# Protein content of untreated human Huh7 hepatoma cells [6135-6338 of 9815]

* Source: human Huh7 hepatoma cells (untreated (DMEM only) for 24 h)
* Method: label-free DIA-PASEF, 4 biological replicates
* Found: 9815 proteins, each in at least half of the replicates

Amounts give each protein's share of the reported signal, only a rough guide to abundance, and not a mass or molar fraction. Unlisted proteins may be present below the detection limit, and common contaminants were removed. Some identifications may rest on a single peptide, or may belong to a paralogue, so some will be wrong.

| Symbol | Protein id | Protein name | Share (ppm) |
| --- | --- | --- | --- |
| MCM3AP | O60318 | Germinal-center associated nuclear protein | 16 |
| SARAF | Q96BY9 | Store-operated calcium entry-associated regulatory factor | 16 |
| S100A1 | P23297 | Protein S100-A1 | 16 |
| ZNF451 | Q9Y4E5 | E3 SUMO-protein ligase ZNF451 | 16 |
| SPG21 | Q9NZD8 | Maspardin | 16 |
| DHRS13 | Q6UX07 | Dehydrogenase/reductase SDR family member 13 | 16 |
| RGL1 | Q9NZL6 | Ral guanine nucleotide dissociation stimulator-like 1 | 16 |
| PLEKHJ1 | Q9NW61 | Pleckstrin homology domain-containing family J member 1 | 16 |
| ZNF587B | E7ETH6 | Zinc finger protein 587B | 16 |
| CC2D1B | Q5T0F9 | Coiled-coil and C2 domain-containing protein 1B | 16 |
| ANP32D | O95626 | Acidic leucine-rich nuclear phosphoprotein 32 family member D | 16 |
| SMG7 | Q92540 | Nonsense-mediated mRNA decay factor SMG7 | 16 |
| MYBL2 | P10244 | Myb-related protein B | 16 |
| SORT1 | Q99523 | Sortilin | 16 |
| MAP7 | Q14244 | Ensconsin | 16 |
| BORCS7 | Q96B45 | BLOC-1-related complex subunit 7 | 16 |
| GLYCTK | Q8IVS8 | Glycerate kinase | 16 |
| CTU1 | Q7Z7A3 | Cytoplasmic tRNA 2-thiolation protein 1 | 16 |
| TMEM164 | Q5U3C3 | Transmembrane protein 164 | 16 |
| POLE2 | P56282 | DNA polymerase epsilon subunit 2 | 16 |
| RAD1 | O60671 | Cell cycle checkpoint protein RAD1 | 16 |
| SENP1 | Q9P0U3 | Sentrin-specific protease 1 | 16 |
| PRKACB | P22694 | cAMP-dependent protein kinase catalytic subunit beta | 16 |
| COX11 | Q9Y6N1 | Cytochrome c oxidase assembly protein COX11, mitochondrial | 15 |
| CHTF8 | P0CG13 | Chromosome transmission fidelity protein 8 homolog | 15 |
| ENC1 | O14682 | Ectoderm-neural cortex protein 1 | 15 |
| PRR12 | Q9ULL5 | Proline-rich protein 12 | 15 |
| COL6A1 | P12109 | Collagen alpha-1(VI) chain | 15 |
| PLEKHB2 | Q96CS7 | Pleckstrin homology domain-containing family B member 2 | 15 |
| LMBRD2 | Q68DH5 | G-protein coupled receptor-associated protein LMBRD2 | 15 |
| DYNC2I2 | Q96EX3 | Cytoplasmic dynein 2 intermediate chain 2 | 15 |
| DRAM2 | Q6UX65 | DNA damage-regulated autophagy modulator protein 2 | 15 |
| RSPRY1 | Q96DX4 | RING finger and SPRY domain-containing protein 1 | 15 |
| BCL9L | Q86UU0 | B-cell CLL/lymphoma 9-like protein | 15 |
| ALG12 | Q9BV10 | Dol-P-Man:Man(7)GlcNAc(2)-PP-Dol alpha-1,6-mannosyltransferase | 15 |
| RAB4B | P61018 | Ras-related protein Rab-4B | 15 |
| LYSMD3 | Q7Z3D4 | LysM and putative peptidoglycan-binding domain-containing protein 3 | 15 |
| TMEM63A | O94886 | Mechanosensitive cation channel TMEM63A | 15 |
| TTPAL | Q9BTX7 | Alpha-tocopherol transfer protein-like | 15 |
| RBM23 | Q86U06 | Probable RNA-binding protein 23 | 15 |
| IFT20 | Q8IY31 | Intraflagellar transport protein 20 homolog | 15 |
| RPP40 | O75818 | Ribonuclease P protein subunit p40 | 15 |
| TBC1D9 | Q6ZT07 | TBC1 domain family member 9 | 15 |
| PRDM10 | Q9NQV6 | PR domain zinc finger protein 10 | 15 |
| CENPX | A8MT69 | Centromere protein X | 15 |
| UBAP1 | Q9NZ09 | Ubiquitin-associated protein 1 | 15 |
| MZT1 | Q08AG7 | Mitotic-spindle organizing protein 1 | 15 |
| RNF168 | Q8IYW5 | E3 ubiquitin-protein ligase RNF168 | 15 |
| ATRIP | Q8WXE1 | ATR-interacting protein | 15 |
| BORA | Q6PGQ7 | Protein aurora borealis | 15 |
| KDM4A | O75164 | Lysine-specific demethylase 4A | 15 |
| ARHGEF11 | O15085 | Rho guanine nucleotide exchange factor 11 | 15 |
| SLC25A6 | P12236 | ADP/ATP translocase 3 | 15 |
| SS18L2 | Q9UHA2 | SS18-like protein 2 | 15 |
| PDE2A | O00408 | cGMP-dependent 3',5'-cyclic phosphodiesterase | 15 |
| MTCL2 | O94964 | Microtubule cross-linking factor 2 | 15 |
| MAP4K5 | Q9Y4K4 | Mitogen-activated protein kinase kinase kinase kinase 5 | 15 |
| POLR3G | O15318 | DNA-directed RNA polymerase III subunit RPC7 | 15 |
| NFKBIB | Q15653 | NF-kappa-B inhibitor beta | 15 |
| MEF2D | Q14814 | Myocyte-specific enhancer factor 2D | 15 |
| CAV2 | P51636 | Caveolin-2 | 15 |
| CBX4 | O00257 | E3 SUMO-protein ligase CBX4 | 15 |
| ELF2 | Q15723 | ETS-related transcription factor Elf-2 | 15 |
| RBM7 | Q9Y580 | RNA-binding protein 7 | 15 |
| JADE3 | Q92613 | Protein Jade-3 | 15 |
| PANK2 | Q9BZ23 | Pantothenate kinase 2, mitochondrial | 15 |
| ARHGAP39 | Q9C0H5 | Rho GTPase-activating protein 39 | 15 |
| SLC35C2 | Q9NQQ7 | Solute carrier family 35 member C2 | 15 |
| NPRL3 | Q12980 | GATOR1 complex protein NPRL3 | 15 |
| SPINK1 | P00995 | Serine protease inhibitor Kazal-type 1 | 15 |
| SMOX | Q9NWM0 | Spermine oxidase | 15 |
| DENND11 | A4D1U4 | DENN domain-containing protein 11 | 15 |
| GORASP1 | Q9BQQ3 | Golgi reassembly-stacking protein 1 | 15 |
| WDR45B | Q5MNZ6 | WD repeat domain phosphoinositide-interacting protein 3 | 15 |
| ZNF131 | P52739 | Zinc finger protein 131 | 15 |
| P2RX4 | Q99571 | P2X purinoceptor 4 | 15 |
| ZNF24 | P17028 | Zinc finger protein 24 | 15 |
| FLRT2 | O43155 | Leucine-rich repeat transmembrane protein FLRT2 | 15 |
| RAB29 | O14966 | Ras-related protein Rab-7L1 | 15 |
| MED13 | Q9UHV7 | Mediator of RNA polymerase II transcription subunit 13 | 15 |
| CEP350 | Q5VT06 | Centrosome-associated protein 350 | 15 |
| RAP1GAP | P47736 | Rap1 GTPase-activating protein 1 | 15 |
| MED26 | O95402 | Mediator of RNA polymerase II transcription subunit 26 | 15 |
| STEAP1 | Q9UHE8 | STEAP1 protein | 15 |
| CYB561A3 | Q8NBI2 | Lysosomal membrane ascorbate-dependent ferrireductase CYB561A3 | 15 |
| ATAD2B | Q9ULI0 | ATPase family AAA domain-containing protein 2B | 15 |
| MDK | P21741 | Midkine | 15 |
| GGNBP2 | Q9H3C7 | Gametogenetin-binding protein 2 | 15 |
| SLC25A16 | P16260 | Solute carrier family 25 member 16 | 15 |
| KANSL2 | Q9H9L4 | KAT8 regulatory NSL complex subunit 2 | 15 |
| TRPT1 | Q86TN4 | tRNA 2'-phosphotransferase 1 | 15 |
| MARF1 | Q9Y4F3 | Meiosis regulator and mRNA stability factor 1 | 15 |
| UBTD2 | Q8WUN7 | Ubiquitin domain-containing protein 2 | 15 |
| KNL1 | Q8NG31 | Outer kinetochore KNL1 complex subunit KNL1 | 15 |
| RAB11FIP3 | O75154 | Rab11 family-interacting protein 3 | 15 |
| MINK1 | Q8N4C8 | Misshapen-like kinase 1 | 15 |
| IGF1R | P08069 | Insulin-like growth factor 1 receptor | 15 |
| CCND1 | P24385 | G1/S-specific cyclin-D1 | 15 |
| SLC6A19 | Q695T7 | Sodium-dependent neutral amino acid transporter B(0)AT1 | 15 |
| EXT2 | Q93063 | Exostosin-2 | 15 |
| GIGYF1 | O75420 | GRB10-interacting GYF protein 1 | 15 |
| FANCA | O15360 | Fanconi anemia group A protein | 15 |
| ABL1 | P00519 | Tyrosine-protein kinase ABL1 | 15 |
| PSD3 | Q9NYI0 | PH and SEC7 domain-containing protein 3 | 15 |
| MRPL51 | Q4U2R6 | Large ribosomal subunit protein mL51 | 15 |
| ARHGEF17 | Q96PE2 | Rho guanine nucleotide exchange factor 17 | 15 |
| IRS1 | P35568 | Insulin receptor substrate 1 | 15 |
| GP1BB | P13224 | Platelet glycoprotein Ib beta chain | 15 |
| UIMC1 | Q96RL1 | BRCA1-A complex subunit RAP80 | 15 |
| RALGAPB | Q86X10 | Ral GTPase-activating protein subunit beta | 15 |
| FABP3 | P05413 | Fatty acid-binding protein, heart | 15 |
| EPN2 | O95208 | Epsin-2 | 15 |
| RIOK2 | Q9BVS4 | Serine/threonine-protein kinase RIO2 | 15 |
| ZNFX1 | Q9P2E3 | NFX1-type zinc finger-containing protein 1 | 15 |
| SNIP1 | Q8TAD8 | Smad nuclear-interacting protein 1 | 15 |
| SAP30 | O75446 | Histone deacetylase complex subunit SAP30 | 15 |
| SMIM8 | Q96KF7 | Small integral membrane protein 8 | 15 |
| CHURC1 | Q8WUH1 | Protein Churchill | 15 |
| EPHA5 | P54756 | Ephrin type-A receptor 5 | 15 |
| PLPP5 | Q8NEB5 | Phospholipid phosphatase 5 | 15 |
| THG1L | Q9NWX6 | Probable tRNA(His) guanylyltransferase | 15 |
| KANSL3 | Q9P2N6 | KAT8 regulatory NSL complex subunit 3 | 15 |
| FER | P16591 | Tyrosine-protein kinase Fer | 15 |
| EFCAB14 | O75071 | EF-hand calcium-binding domain-containing protein 14 | 15 |
| SPPL2B | Q8TCT7 | Signal peptide peptidase-like 2B | 15 |
| TNRC6A | Q8NDV7 | Trinucleotide repeat-containing gene 6A protein | 15 |
| VPS26C | O14972 | Vacuolar protein sorting-associated protein 26C | 15 |
| CEP44 | Q9C0F1 | Centrosomal protein of 44 kDa | 15 |
| MVB12B | Q9H7P6 | Multivesicular body subunit 12B | 15 |
| HPGD | P15428 | 15-hydroxyprostaglandin dehydrogenase [NAD(+)] | 15 |
| MTMR6 | Q9Y217 | Phosphatidylinositol-3,5-bisphosphate 3-phosphatase MTMR6 | 15 |
| TNFAIP1 | Q13829 | BTB/POZ domain-containing adapter for CUL3-mediated RhoA degradation protein 2 | 15 |
| TCP11L1 | Q9NUJ3 | T-complex protein 11-like protein 1 | 15 |
| MTFR1L | Q9H019 | Mitochondrial fission regulator 1-like | 15 |
| METTL21A | Q8WXB1 | Protein N-lysine methyltransferase METTL21A | 15 |
| PIAS2 | O75928 | E3 SUMO-protein ligase PIAS2 | 15 |
| NDUFA3 | O95167 | NADH dehydrogenase [ubiquinone] 1 alpha subcomplex subunit 3 | 15 |
| DCTD | P32321 | Deoxycytidylate deaminase | 15 |
| FAM20B | O75063 | Glycosaminoglycan xylosylkinase | 15 |
| TMEM14C | Q9P0S9 | Transmembrane protein 14C | 15 |
| ZFYVE21 | Q9BQ24 | Zinc finger FYVE domain-containing protein 21 | 15 |
| HMBOX1 | Q6NT76 | Homeobox-containing protein 1 | 15 |
| ZNF318 | Q5VUA4 | Zinc finger protein 318 | 15 |
| ACSL5 | Q9ULC5 | Long-chain-fatty-acid--CoA ligase 5 | 15 |
| TMEM68 | Q96MH6 | DGAT1/2-independent enzyme synthesizing storage lipids | 15 |
| TCF3 | P15923 | Transcription factor E2-alpha | 15 |
| SLC22A9 | Q8IVM8 | Organic anion transporter 7 | 15 |
| ZBTB43 | O43298 | Zinc finger and BTB domain-containing protein 43 | 15 |
| SPAST | Q9UBP0 | Spastin | 15 |
| QSOX1 | O00391 | Sulfhydryl oxidase 1 | 15 |
| A1BG | P04217 | Alpha-1B-glycoprotein | 15 |
| PARP14 | Q460N5 | Protein mono-ADP-ribosyltransferase PARP14 | 15 |
| CNOT7 | Q9UIV1 | CCR4-NOT transcription complex subunit 7 | 15 |
| DROSHA | Q9NRR4 | Ribonuclease 3 | 15 |
| WDR83 | Q9BRX9 | WD repeat domain-containing protein 83 | 15 |
| TBPL1 | P62380 | TATA box-binding protein-like 1 | 15 |
| UCK1 | Q9HA47 | Uridine-cytidine kinase 1 | 15 |
| SLC25A38 | Q96DW6 | Mitochondrial glycine transporter | 15 |
| DNAJC15 | Q9Y5T4 | DnaJ homolog subfamily C member 15 | 15 |
| ORC1 | Q13415 | Origin recognition complex subunit 1 | 14 |
| RNF169 | Q8NCN4 | E3 ubiquitin-protein ligase RNF169 | 14 |
| SLC25A15 | Q9Y619 | Mitochondrial ornithine transporter 1 | 14 |
| TWNK | Q96RR1 | Twinkle mtDNA helicase | 14 |
| TM7SF2 | O76062 | Delta(14)-sterol reductase TM7SF2 | 14 |
| KIAA1191 | Q96A73 | Putative monooxygenase p33MONOX | 14 |
| ZNF43 | P17038 | Zinc finger protein 43 | 14 |
| ZNF579 | Q8NAF0 | Zinc finger protein 579 | 14 |
| RBM15B | Q8NDT2 | Putative RNA-binding protein 15B | 14 |
| NAV2 | Q8IVL1 | Neuron navigator 2 | 14 |
| MYRF | Q9Y2G1 | Myelin regulatory factor | 14 |
| GNG7 | O60262 | Guanine nucleotide-binding protein G(I)/G(S)/G(O) subunit gamma-7 | 14 |
| MAP3K2 | Q9Y2U5 | Mitogen-activated protein kinase kinase kinase 2 | 14 |
| MED31 | Q9Y3C7 | Mediator of RNA polymerase II transcription subunit 31 | 14 |
| DNAJB9 | Q9UBS3 | DnaJ homolog subfamily B member 9 | 14 |
| RBIS | Q8N0T1 | Ribosomal biogenesis factor | 14 |
| WDR59 | Q6PJI9 | GATOR2 complex protein WDR59 | 14 |
| RAB3C | Q96E17 | Ras-related protein Rab-3C | 14 |
| NAA11 | Q9BSU3 | N-alpha-acetyltransferase 11 | 14 |
| FAT1 | Q14517 | Protocadherin Fat 1 | 14 |
| TFPT | P0C1Z6 | TCF3 fusion partner | 14 |
| DPY19L3 | Q6ZPD9 | Protein C-mannosyl-transferase DPY19L3 | 14 |
| TTC28 | Q96AY4 | Tetratricopeptide repeat protein 28 | 14 |
| ABRAXAS1 | Q6UWZ7 | BRCA1-A complex subunit Abraxas 1 | 14 |
| ANKRD54 | Q6NXT1 | Ankyrin repeat domain-containing protein 54 | 14 |
| ZNF324 | O75467 | Zinc finger protein 324A | 14 |
| CENPU | Q71F23 | Centromere protein U | 14 |
| CLCN6 | P51797 | H(+)/Cl(-) exchange transporter 6 | 14 |
| ZBTB21 | Q9ULJ3 | Zinc finger and BTB domain-containing protein 21 | 14 |
| CCT6B | Q92526 | T-complex protein 1 subunit zeta-2 | 14 |
| NUDT8 | Q8WV74 | Mitochondrial coenzyme A diphosphatase NUDT8 | 14 |
| TAF1B | Q53T94 | TATA box-binding protein-associated factor RNA polymerase I subunit B | 14 |
| TMEM135 | Q86UB9 | Transmembrane protein 135 | 14 |
| FRMD8 | Q9BZ67 | FERM domain-containing protein 8 | 14 |
| TAF7 | Q15545 | Transcription initiation factor TFIID subunit 7 | 14 |
| JMJD1C | Q15652 | Probable JmjC domain-containing histone demethylation protein 2C | 14 |
| ANAPC10 | Q9UM13 | Anaphase-promoting complex subunit 10 | 14 |
| TCEAL9 | Q9UHQ7 | Transcription elongation factor A protein-like 9 | 14 |
| RCOR3 | Q9P2K3 | REST corepressor 3 | 14 |
| LRRC20 | Q8TCA0 | Leucine-rich repeat-containing protein 20 | 14 |
| NR6A1 | Q15406 | Nuclear receptor subfamily 6 group A member 1 | 14 |
| ODAD3 | A5D8V7 | Outer dynein arm-docking complex subunit 3 | 14 |
| DHX32 | Q7L7V1 | Putative pre-mRNA-splicing factor ATP-dependent RNA helicase DHX32 | 14 |
| DCDC1 | M0R2J8 | Doublecortin domain-containing protein 1 | 14 |
| KIF6 | Q6ZMV9 | Kinesin-like protein KIF6 | 14 |